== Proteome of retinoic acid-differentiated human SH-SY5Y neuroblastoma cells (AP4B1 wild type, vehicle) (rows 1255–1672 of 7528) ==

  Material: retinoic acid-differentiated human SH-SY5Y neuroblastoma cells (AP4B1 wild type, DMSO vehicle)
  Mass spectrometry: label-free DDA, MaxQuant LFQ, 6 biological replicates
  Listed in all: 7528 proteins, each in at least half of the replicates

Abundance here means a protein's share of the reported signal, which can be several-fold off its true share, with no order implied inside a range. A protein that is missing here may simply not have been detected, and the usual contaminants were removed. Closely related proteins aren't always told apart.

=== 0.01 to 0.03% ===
  ABCB6 [Q9NP58]
  ABCD3 [P28288]
  ACIN1 [Q9UKV3]
  ACP2 [P11117]
  AGPS [O00116]
  AK1 [P00568]
  AKAP9 [Q99996]
  ALDH18A1 [P54886]
  ALDOC [P09972]
  AP2A1 [O95782]
  AP3D1 [O14617]
  ARPP19 [P56211]
  ATAD3A [Q9NVI7]
  ATL3 [Q6DD88]
  ATP6V0A1 [Q93050]
  ATP6V0D1 [P61421]
  ATP6V1C1 [P21283]
  ATP6V1E1 [P36543]
  ATXN7L3B [Q96GX2]
  BAG6 [P46379]
  BAX [Q07812]
  BRD4 [O60885]
  C11orf96 [Q7Z7L8]
  C12orf57 [Q99622]
  CADM1 [Q9BY67]
  CAPN1 [P07384]
  CARM1 [Q86X55]
  CCAR1 [Q8IX12]
  CDK1 [P06493]
  CDK13 [Q14004]
  CENPV [Q7Z7K6]
  CHTOP [Q9Y3Y2]
  CKAP5 [Q14008]
  CNPY3 [Q9BT09]
  COPS2 [P61201]
  COPS4 [Q9BT78]
  COX6C [P09669]
  CPLX2 [Q6PUV4]
  CPSF7 [Q8N684]
  CPT1A [P50416]
  CRKL [P46109]
  CRYZL1 [O95825]
  CTNNA2 [P26232]
  CUL9 [Q8IWT3]
  CYB5R3 [P00387]
  CYP51A1 [Q16850]
  DCTN3 [O75935]
  DDX18 [Q9NVP1]
  DDX19A [Q9NUU7]
  DDX42 [Q86XP3]
  DFFA [O00273]
  DHX30 [Q7L2E3]
  DLGAP4 [Q9Y2H0]
  DNAJC7 [Q99615]
  DNAJC8 [O75937]
  DNM1 [Q05193]
  DR1 [Q01658]
  DYNC1LI1 [Q9Y6G9]
  EBNA1BP2 [Q99848]
  EDC4 [Q6P2E9]
  EDF1 [O60869]
  EIF1B [O60739]
  EIF3A [Q14152]
  EIF3K [Q9UBQ5]
  EIF4B [P23588]
  EIF4G2 [P78344]
  EIF5 [P55010]
  EMILIN1 [Q9Y6C2]
  ENSA [O43768]
  EPS15L1 [Q9UBC2]
  ERO1A [Q96HE7]
  ESYT1 [Q9BSJ8]
  ETFB [P38117]
  EXOC5 [O00471]
  FANCI [Q9NVI1]
  FUBP3 [Q96I24]
  FXR2 [P51116]
  GALNT2 [Q10471]
  GCFC2 [P16383]
  GET3 [O43681]
  GLB1 [P16278]
  GLS [O94925]
  GOT1 [P17174]
  GPRIN1 [Q7Z2K8]
  GRHPR [Q9UBQ7]
  GSDME [O60443]
  GSS [P48637]
  GTF2F2 [P13984]
  GTPBP4 [Q9BZE4]
  GUK1 [Q16774]
  HNRNPLL [Q8WVV9]
  HRAS [P01112]
  HSPG2 [P98160]
  IARS2 [Q9NSE4]
  IGF2R [P11717]
  INS/INS-IGF2 [P01308]
  IST1 [P53990]
  JUP [P14923]
  KIF1B [O60333]
  KIF2A [O00139]
  KYAT3 [Q6YP21]
  LAMTOR5 [O43504]
  LIMCH1 [Q9UPQ0]
  LZIC [Q8WZA0]
  M6PR [P20645]
  MAB21L1/MAB21L2 [Q13394]
  MAP2K6 [P52564]
  MAPRE3 [Q9UPY8]
  MESD [Q14696]
  MICOS10 [Q5TGZ0]
  MICOS13 [Q5XKP0]
  MIPEP [Q99797]
  MT1X [P80297]
  MTDH [Q86UE4]
  MTM1 [Q13496]
  MTX2 [O75431]
  NAPA [P54920]
  NDUFA8 [P51970]
  NDUFS1 [P28331]
  NDUFV1 [P49821]
  NENF [Q9UMX5]
  NHERF1 [O14745]
  NHP2 [Q9NX24]
  NOMO2 [Q5JPE7]
  NOS1AP [O75052]
  NPLOC4 [Q8TAT6]
  NPY [P01303]
  NSUN2 [Q08J23]
  NT5DC2 [Q9H857]
  NUP155 [O75694]
  NUP93 [Q8N1F7]
  OGA [O60502]
  OPA1 [O60313]
  PCMT1 [P22061]
  PDS5B [Q9NTI5]
  PEF1 [Q9UBV8]
  PFAS [O15067]
  PHF20L1 [A8MW92]
  PIGN [O95427]
  PMPCA [Q10713]
  PMVK [Q15126]
  POGZ [Q7Z3K3]
  POR [P16435]
  PPA2 [Q9H2U2]
  PPIH [O43447]
  PPM1A [P35813]
  PPP2R2A [P63151]
  PPP2R5E [Q16537]
  PRCP [P42785]
  PRDX4 [Q13162]
  PRPF4 [O43172]
  PRPF40A [O75400]
  PSAT1 [Q9Y617]
  PSPC1 [Q8WXF1]
  PTPA [Q15257]
  PTRH2 [Q9Y3E5]
  PYCR2 [Q96C36]
  PYM1 [Q9BRP8]
  RAB21 [Q9UL25]
  RAD23A [P54725]
  RAD50 [Q92878]
  RANBP2 [P49792]
  RANGAP1 [P46060]
  RBM25 [P49756]
  RECQL [P46063]
  RO60 [P10155]
  ROCK1 [Q13464]
  RTL1 [A6NKG5]
  SART3 [Q15020]
  SBDS [Q9Y3A5]
  SCAMP3 [O14828]
  SCCPDH [Q8NBX0]
  SCD [O00767]
  SDCBP [O00560]
  SEPHS1 [P49903]
  SF3A3 [Q12874]
  SF3B6 [Q9Y3B4]
  SLC25A10 [Q9UBX3]
  SLC25A4 [P12235]
  SLC3A2 [P08195]
  SLC4A8 [Q2Y0W8]
  SMARCC2 [Q8TAQ2]
  SMARCE1 [Q969G3]
  SMC2 [O95347]
  SMCHD1 [A6NHR9]
  SPAST [Q9UBP0]
  SPCS3 [P61009]
  SRCAP [Q6ZRS2]
  SRP54 [P61011]
  SRRM2 [Q9UQ35]
  SUGT1 [Q9Y2Z0]
  TCEAL5 [Q5H9L2]
  THYN1 [Q9P016]
  TIMM13 [Q9Y5L4]
  TIMP2 [P16035]
  TMA7 [Q9Y2S6]
  TMCO1 [Q9UM00]
  TNPO3 [Q9Y5L0]
  TOMM40 [O96008]
  TPPP3 [Q9BW30]
  TRIM4 [Q9C037]
  TRIR [Q9BQ61]
  TRMT10C [Q7L0Y3]
  TRMT112 [Q9UI30]
  TSPYL1 [Q9H0U9]
  TWF1 [Q12792]
  TXLNA [P40222]
  TXNL1 [O43396]
  TXNRD1 [Q16881]
  UBXN1 [Q04323]
  UBXN7 [O94888]
  UCHL5 [Q9Y5K5]
  UGDH [O60701]
  UNC45A [Q9H3U1]
  UQCR10 [Q9UDW1]
  UQCRH/UQCRHL [P07919]
  USP7 [Q93009]
  WDR18 [Q9BV38]
  XPO5 [Q9HAV4]
  ZRANB2 [O95218]

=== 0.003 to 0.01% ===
  ABCE1 [P61221]
  ACACA [Q13085]
  ACADVL [P49748]
  ACOX1 [Q15067]
  AIMP1 [Q12904]
  ARPC5L [Q9BPX5]
  ATP1A3 [P13637]
  ATP6V1H [Q9UI12]
  ATP7A [Q04656]
  BCAS2 [O75934]
  BCAT1 [P54687]
  BDH2 [Q9BUT1]
  BPNT1 [O95861]
  BRIX1 [Q8TDN6]
  BROX [Q5VW32]
  BZW2 [Q9Y6E2]
  CAMK2G [Q13555]
  CCDC124 [Q96CT7]
  CD47 [Q08722]
  CDC5L [Q99459]
  CDK5RAP3 [Q96JB5]
  CERS2 [Q96G23]
  CFL2 [Q9Y281]
  CHCHD2/CHCHD2P9 [Q9Y6H1]
  CHMP1A [Q9HD42]
  CLINT1 [Q14677]
  CNRIP1 [Q96F85]
  COMT [P21964]
  CORO1B [Q9BR76]
  CORO7 [P57737]
  COX17 [Q14061]
  CPSF3 [Q9UKF6]
  CRK [P46108]
  CSRP2 [Q16527]
  CTSC [P53634]
  CUL4B [Q13620]
  CYC1 [P08574]
  CZIB [Q9NWV4]
  DCTN4 [Q9UJW0]
  DDX10 [Q13206]
  DDX23 [Q9BUQ8]
  DDX46 [Q7L014]
  DDX54 [Q8TDD1]
  DIABLO [Q9NR28]
  DNAJC13 [O75165]
  DYNLL2 [Q96FJ2]
  EHMT2 [Q96KQ7]
  EIF2AK2 [P19525]
  EIF2B1 [Q14232]
  EIF3D [O15371]
  ELK1 [P19419]
  ENOPH1 [Q9UHY7]
  EPB41 [P11171]
  FIP1L1 [Q6UN15]
  FKBP9 [O95302]
  FTSJ3 [Q8IY81]
  GAR1 [Q9NY12]
  GATAD2B [Q8WXI9]
  GFPT1 [Q06210]
  GNAO1 [P09471]
  GNAQ [P50148]
  GNS [P15586]
  GSK3B [P49841]
  HAT1 [O14929]
  HAUS7 [Q99871]
  HINT2 [Q9BX68]
  HM13 [Q8TCT9]
  HPCAL1 [P37235]
  HSD17B11 [Q8NBQ5]
  HSDL1 [Q3SXM5]
  HSPA4L [O95757]
  IFT74 [Q96LB3]
  IGSF8 [Q969P0]
  KPNA4 [O00629]
  KPNA6 [O60684]
  LAMC1 [P11047]
  LDAH [Q9H6V9]
  LIMA1 [Q9UHB6]
  LSAMP [Q13449]
  LSM4 [Q9Y4Z0]
  MACF1 [Q9UPN3]
  MAPK1 [P28482]
  MAPRE2 [Q15555]
  METTL16 [Q86W50]
  MFAP2 [P55001]
  MLLT11 [Q13015]
  MOGS [Q13724]
  MRTO4 [Q9UKD2]
  MSI1 [O43347]
  NAA50 [Q9GZZ1]
  NAE1 [Q13564]
  NCKAP1 [Q9Y2A7]
  NDUFA9 [Q16795]
  NDUFAB1 [O14561]
  NDUFB3 [O43676]
  NDUFS2 [O75306]
  NDUFS6 [O75380]
  NELFB [Q8WX92]
  NFIB [O00712]
  NIFK [Q9BYG3]
  NMT1 [P30419]
  NOC2L [Q9Y3T9]
  NPM3 [O75607]
  NUBP2 [Q9Y5Y2]
  NUDCD3 [Q8IVD9]
  NUP88 [Q99567]
  OCIAD2 [Q56VL3]
  OGDH [Q02218]
  P4HA1 [P13674]
  PCBP3 [P57721]
  PCYOX1 [Q9UHG3]
  PDS5A [Q29RF7]
  PGAM5 [Q96HS1]
  PGAP1 [Q75T13]
  PGM3 [O95394]
  PHF5A [Q7RTV0]
  PHF6 [Q8IWS0]
  PIN4 [Q9Y237]
  PIR [O00625]
  PITPNA [Q00169]
  PLEC [Q15149]
  PLPBP [O94903]
  POLR2B [P30876]
  PPIF [P30405]
  PPIL1 [Q9Y3C6]
  PPP1R7 [Q15435]
  PPP2R5D [Q14738]
  PREB [Q9HCU5]
  PRKACB [P22694]
  PRKAR2A [P13861]
  PSME4 [Q14997]
  PTPN1 [P18031]
  PURB [Q96QR8]
  RAB32 [Q13637]
  RAB4A [P20338]
  RALGAPA1 [Q6GYQ0]
  RBFOX2/RBFOX1 [O43251]
  RHOT2 [Q8IXI1]
  RNMT [O43148]
  RPRD1A [Q96P16]
  RPRD1B [Q9NQG5]
  RRM1 [P23921]
  SBF1 [O95248]
  SCP2 [P22307]
  SEC23B [Q15437]
  SEC24C [P53992]
  SEC63 [Q9UGP8]
  SEPTIN5 [Q99719]
  SF3B5 [Q9BWJ5]
  SFXN3 [Q9BWM7]
  SGPL1 [O95470]
  SH3GLB2 [Q9NR46]
  SH3PXD2B [A1X283]
  SLC25A25 [Q6KCM7]
  SLC39A7 [Q92504]
  SLTM [Q9NWH9]
  SMAP [O00193]
  SMARCB1 [Q12824]
  SMU1 [Q2TAY7]
  SPG11 [Q96JI7]
  SRC [P12931]
  SRM [P19623]
  SRPRB [Q9Y5M8]
  STN1 [Q9H668]
  SUCLG2 [Q96I99]
  SYNE2 [Q8WXH0]
  SYNPO2 [Q9UMS6]
  TACO1 [Q9BSH4]
  TBL1XR1 [Q9BZK7]
  TBL2 [Q9Y4P3]
  TECR [Q9NZ01]
  TFRC [P02786]
  TGM2 [P21980]
  TIAL1 [Q01085]
  TMED2 [Q15363]
  TMED4 [Q7Z7H5]
  TMEM43 [Q9BTV4]
  TPP2 [P29144]
  TSTD1 [Q8NFU3]
  TXNDC12 [O95881]
  UBA3 [Q8TBC4]
  UBA5 [Q9GZZ9]
  UBE2E2 [Q96LR5]
  UBE2H [P62256]
  UBE2K [P61086]
  UBL5 [Q9BZL1]
  UBLCP1 [Q8WVY7]
  UBR4 [Q5T4S7]
  USP39 [Q53GS9]
  VMP1 [Q96GC9]
  VPS4B [O75351]
  WBP11 [Q9Y2W2]
  WBP2 [Q969T9]
  WDR77 [Q9BQA1]
  XPO7 [Q9UIA9]
  XPOT [O43592]
  XRN2 [Q9H0D6]
  YLPM1 [P49750]